Bos taurus RNA binding protein fox-1 homolog (RBFOX2)

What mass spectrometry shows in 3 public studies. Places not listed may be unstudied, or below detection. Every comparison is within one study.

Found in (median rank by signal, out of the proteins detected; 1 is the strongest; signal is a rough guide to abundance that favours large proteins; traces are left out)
- myoblasts  no. 1700 of 4800 (1 study)
- granulosa cells  no. 1700 of 4100 (1 study)
- MDBK cells  no. 1500 of 3100 (1 study)
- MDBK cells (Bos taurus with Caprine alphaherpesvirus 1)  no. 1700 of 3100 (1 study)